Mus musculus Slc25a5 ADP/ATP translocase 2 [P51881] (entries 1 to 203 of 610)

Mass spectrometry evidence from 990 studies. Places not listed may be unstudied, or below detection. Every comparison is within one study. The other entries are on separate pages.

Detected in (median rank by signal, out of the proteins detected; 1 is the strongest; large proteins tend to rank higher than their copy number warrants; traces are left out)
* kidney tubules  #1 of 6100 (2 studies)
* gastric epithelial cells  #2 of 4400 (1 study)
* intestinal epithelial cells  #9 of 7300 (1 study)
* stomach  #11 of 7700 (3 studies, 11 to 29)
* distal colon  #10 of 6000 (1 study)
* proximal colon  #14 of 5900 (1 study)
* IMG microglial cells  #18 of 7700 (2 studies, 7 to 29)
* small intestine epithelium  #14 of 4200 (2 studies, 7 to 22)
* intestinal villus  #8 of 1000 (1 study)
* liver-recruited macrophages  #17 of 4600 (1 study)
* spinal cord stem cell cultures  #18 of 4900 (1 study)
* kidney glomerulus  #26 of 8800 (1 study)
* thymus  #26 of 7800 (3 studies, 25 to 48)
* large intestine  #26 of 7300 (1 study)
* Y1 cells  #18 of 3400 (1 study)
* splenic red pulp macrophages  #25 of 6400 (1 study)
* small intestine  #23 of 5200 (3 studies, 19 to 32)
* kidney  #22 of 4600 (29 studies, middle half 11 to 34)
* intestinal organoids  #23 of 4600 (3 studies, 15 to 65)
* bone marrow inflammatory monocytes  #29 of 6700 (1 study)
* C2C12 cells  #28 of 6100 (2 studies, 19 to 37)
* cerebral microvessels  #18 of 2300 (1 study)
* MIN6 cells  #29 of 5600 (2 studies, 25 to 33)
* GT1-7 cells  #24 of 3700 (1 study)
* intestinal crypt (Paneth cell-enriched)  #13 of 1000 (1 study)
* spleen B cells  #34 of 5900 (2 studies, 33 to 35)
* tenocytes  #35 of 6200 (1 study)
* spinal cord macrophages  #43 of 8400 (1 study)
* naive CD8+ T cells  #34 of 4700 (2 studies, 31 to 36)
* hematopoietic progenitor cells  #40 of 6600 (1 study)
* bone marrow-derived dendritic cells (Mus musculus with Murine coronavirus)  #25 of 2600 (1 study)
* leukemia stem cells  #39 of 6100 (2 studies, 15 to 63)
* Ba/F3 cells  #36 of 4900 (3 studies, 35 to 39)
* microglia  #40 of 5600 (10 studies, middle half 26 to 130)
* T-cell blasts  #35 of 4100 (1 study)
* Purkinje cells  #28 of 2600 (1 study)
* colon epithelial cells  #38 of 4700 (5 studies, 2 to 160)
* preCFU-E bone marrow progenitors  #37 of 4400 (1 study)
* lymph node T cells  #47 of 7000 (1 study)
* T cells  #40 of 5100 (4 studies, 16 to 83)
* natural killer cells  #38 of 4600 (2 studies, 34 to 43)
* activated splenocytes  #41 of 5000 (1 study)
* splenic marginal zone B cells  #41 of 4900 (1 study)
* marginal zone B cells  #41 of 4900 (1 study)
* AML12 cells  #38 of 4100 (3 studies, 14 to 54)
* bone marrow pro/pre-B cells  #39 of 4200 (1 study)
* head  #46 of 5800 (1 study)
* type II pneumocytes  #25 of 1600 (1 study)
* skeletal muscle fibers  #24 of 1500 (3 studies, 16 to 250)
* pancreatic islets  #47 of 5500 (7 studies, 1 to 200)
* colon  #37 of 3300 (12 studies, middle half 28 to 48)
* bone marrow monocytes  #42 of 4100 (1 study)
* hepatocytes  #40 of 3600 (6 studies, 13 to 600)
* AML cells  #50 of 5600 (1 study)
* gonadal adipose tissue  #54 of 6400 (1 study)
* cytotoxic T cells  #55 of 6600 (5 studies, 45 to 70)
* CD4+ T cells  #54 of 6100 (9 studies, middle half 50 to 85)
* bone marrow-derived dendritic cells  #38 of 2900 (2 studies, 28 to 48)
* RAW264.7 cells (Mus musculus with Streptococcus suis)  #38 of 2800 (1 study)
* brain endothelial cells  #40 of 3100 (7 studies, 11 to 630)
* colon enterocytes  #28 of 1500 (1 study)
* preMegE bone marrow progenitors  #47 of 4200 (1 study)
* cecum  #47 of 4200 (1 study)
* blood basophils  #44 of 3700 (1 study)
* LM3 cells  #55 of 5800 (1 study)
* bEnd.3 cells  #53 of 5300 (2 studies, 30 to 76)
* cultured microglia  #62 of 7000 (1 study)
* gonadal white adipocytes  #65 of 7600 (1 study)
* embryonic cerebral cortex  #59 of 6200 (2 studies, 20 to 98)
* γδT17 cells  #59 of 6100 (1 study)
* spinal cord neural stem cells  #56 of 5400 (1 study)
* preosteoclasts  #57 of 5600 (1 study)
* Neuro-2a cells  #56 of 5200 (4 studies, 43 to 190)
* adipose tissue  #62 of 6500 (1 study)
* corpus callosum  #55 of 5100 (2 studies, 22 to 88)
* blastocyst  #50 of 4200 (5 studies, 34 to 580)
* jejunum  #54 of 4500 (4 studies, 22 to 70)
* bone marrow  #41 of 2600 (5 studies, 34 to 180)
* osteoclasts  #48 of 3400 (1 study)
* intestinal smooth muscle  #26 of 960 (1 study)
* subcutaneous white adipose tissue  #66 of 6100 (3 studies, 56 to 88)
* blood progenitor cells  #77 of 8300 (1 study)
* Hoxb8 progenitor cells  #60 of 4800 (1 study)
* spleen  #68 of 6100 (13 studies, middle half 35 to 120)
* Pfa1 embryonic fibroblasts  #39 of 1900 (1 study)
* submandibular gland  #56 of 3900 (1 study)
* brainstem  #66 of 5000 (2 studies, 61 to 70)
* alveolar macrophages  #59 of 4000 (1 study)
* activated T cells  #45 of 2300 (1 study)
* thalamus  #68 of 5200 (2 studies, 49 to 88)
* hepatoma cells  #89 of 8600 (1 study)
* colon absorptive progenitor cells  #39 of 1600 (1 study)
* glomerulus  #64 of 4200 (5 studies, 10 to 460)
* pluripotent stem cells  #84 of 7000 (1 study)
* blood myeloid cells  #78 of 6000 (1 study)
* hypothalamus  #63 of 3900 (9 studies, middle half 36 to 170)
* RIL-175 cells  #44 of 1900 (1 study)
* paw skin  #84 of 6900 (2 studies, 83 to 85)
* cortical thymic epithelial cells  #55 of 2900 (1 study)
* bone marrow-derived macrophages (Mus musculus with Mycobacterium avium)  #47 of 2100 (1 study)
* peritoneal mast cells  #70 of 4700 (1 study)
* MutuDC cells  #82 of 6400 (1 study)
* Th17 cells  #70 of 4600 (2 studies, 57 to 84)
* colon (Mus musculus with Citrobacter rodentium)  #72 of 4700 (1 study)
* neural stem cells  #63 of 3600 (4 studies, 38 to 330)
* embryonic stem cells  #75 of 5000 (25 studies, middle half 56 to 95)
* B16 cells  #81 of 5600 (1 study)
* brown adipose tissue  #68 of 3800 (12 studies, middle half 52 to 120)
* immortalized macrophages  #64 of 3400 (2 studies, 42 to 87)
* pulmonary artery smooth muscle cells  #52 of 2200 (1 study)
* pancreas  #77 of 4800 (4 studies, 43 to 130)
* primary hepatocytes  #78 of 4900 (2 studies, 24 to 130)
* calvaria  #75 of 4600 (1 study)
* intestine  #88 of 6000 (4 studies, 26 to 120)
* CD8+ T cells  #91 of 6500 (15 studies, middle half 57 to 130)
* colon secretory progenitor cells  #38 of 1100 (1 study)
* fetal liver HSPCs  #70 of 3800 (1 study)
* astrocytes  #96 of 6800 (2 studies, 11 to 180)
* brain  #78 of 4400 (45 studies, middle half 31 to 250)
* kidney (Mus musculus with Mouse kidney parvovirus)  #54 of 2100 (1 study)
* neural retina  #94 of 6200 (2 studies, 47 to 140)
* retina  #74 of 3800 (14 studies, middle half 46 to 160)
* cardiac outflow tract  #96 of 6200 (1 study)
* activated B cells  #110 of 7800 (2 studies, 33 to 180)
* hippocampal neurons  #100 of 7300 (2 studies, 40 to 170)
* embryo  #90 of 5400 (2 studies, 90 to 91)
* lymph node fibroblastic reticular cells  #66 of 2800 (1 study)
* subcutaneous adipose tissue  #100 of 6200 (2 studies, 44 to 160)
* splenic CD4+ T cells  #54 of 1700 (1 study)
* C2C12 myotubes  #80 of 3700 (4 studies, 4 to 710)
* colon crypt stem cells  #54 of 1600 (1 study)
* liver  #90 of 4300 (97 studies, middle half 57 to 150)
* Th2 cells  #120 of 7200 (2 studies, 100 to 130)
* circle of Willis  #88 of 4000 (1 study)
* primary neurons  #100 of 5000 (2 studies, 90 to 110)
* Hoxb8-derived neutrophils  #89 of 3900 (1 study)
* LLC cells  #110 of 5500 (1 study)
* peritoneal exudate cells  #100 of 4700 (1 study)
* spinal cord  #86 of 3300 (6 studies, 58 to 600)
* liver endothelial cells  #97 of 4100 (1 study)
* NCU10K cells  #91 of 3600 (1 study)
* bone marrow stromal cells  #43 of 800 (1 study)
* cancer-associated fibroblasts  #120 of 5500 (1 study)
* late 2-cell embryo  #110 of 5200 (2 studies, 100 to 120)
* intestinal crypts  #96 of 3800 (2 studies, 10 to 180)
* granulosa cells  #89 of 3200 (1 study)
* RAW264.7 cells  #98 of 3800 (6 studies, 29 to 200)
* peritoneal macrophages  #130 of 6800 (1 study)
* dorsal root ganglion  #140 of 7900 (3 studies, 110 to 540)
* induced regulatory T cells  #99 of 3800 (1 study)
* macrophages  #120 of 5500 (2 studies, 45 to 200)
* mIMCD-3 cells  #120 of 5100 (2 studies, 97 to 140)
* B cells  #130 of 6000 (3 studies, 46 to 280)
* cortex  #95 of 3400 (4 studies, 33 to 220)
* muscle stem cells  #130 of 5900 (2 studies, 22 to 230)
* colon epithelium (Mus musculus with Citrobacter rodentium)  #130 of 6300 (1 study)
* Hoxb8-derived macrophages  #120 of 5100 (2 studies, 50 to 190)
* cerebellum  #100 of 3500 (12 studies, middle half 41 to 120)
* late 1-cell embryo  #120 of 5200 (2 studies, 110 to 130)
* colonic mucus  #67 of 1500 (1 study)
* embryonic fibroblasts  #120 of 4800 (26 studies, middle half 54 to 270)
* kidney cortex  #74 of 1800 (1 study)
* BMA3.1A7 cells  #130 of 5500 (1 study)
* small cell lung cancer cells  #130 of 5700 (1 study)
* kidney medullary cells  #120 of 4200 (1 study)
* primary myoblasts  #130 of 5000 (2 studies, 86 to 170)
* forebrain excitatory neurons  #120 of 4700 (1 study)
* J774A.1 macrophages  #18 of 98 (1 study)
* cone photoreceptors  #61 of 1100 (1 study)
* BV-2 cells  #140 of 6000 (5 studies, 29 to 190)
* MII oocytes  #110 of 3800 (4 studies, 94 to 220)
* activated CD4+ T cells  #120 of 4600 (2 studies, 94 to 160)
* CLU177 cells  #120 of 4100 (1 study)
* MH22a cells  #150 of 6300 (1 study)
* visceral adipose tissue  #150 of 6300 (2 studies, 59 to 240)
* N9 microglia  #150 of 6300 (1 study)
* cortical neurons  #130 of 4900 (9 studies, middle half 87 to 180)
* cerebral cortex  #130 of 4400 (16 studies, middle half 61 to 190)
* bone marrow-derived macrophages  #120 of 3600 (13 studies, middle half 51 to 170)
* skin  #100 of 2600 (4 studies, 28 to 150)
* lung  #140 of 5000 (22 studies, middle half 46 to 250)
* back skin dermis  #86 of 1900 (1 study)
* suprachiasmatic nucleus  #77 of 1500 (1 study)
* dendritic cells  #47 of 560 (1 study)
* J774A.1 cells  #150 of 5900 (1 study)
* ovary  #170 of 6900 (2 studies, 83 to 250)
* naive CD4+ T cells  #120 of 3500 (4 studies, 110 to 180)
* mesangial cells  #120 of 3500 (1 study)
* hippocampus  #130 of 4000 (48 studies, middle half 62 to 190)
* calvarial osteoblasts  #140 of 4800 (1 study)
* colon tuft cells  #61 of 830 (1 study)
* PMJ2-R cells  #41 of 370 (1 study)
* olfactory bulb  #130 of 3600 (3 studies, 42 to 250)
* forearm bone  #170 of 6400 (1 study)
* germinal vesicle oocytes  #130 of 3800 (2 studies, 110 to 160)
* Pfa1 cells  #140 of 4100 (1 study)
* spleen T cells  #130 of 3300 (1 study)
* mast cells  #180 of 6600 (1 study)
* pericytes  #160 of 5000 (1 study)
* ear dermis  #98 of 2000 (1 study)
* cortical GFP-negative cells  #140 of 3900 (2 studies, 94 to 190)
* glomeruli  #220 of 9700 (1 study)
* pelvis  #180 of 6100 (1 study)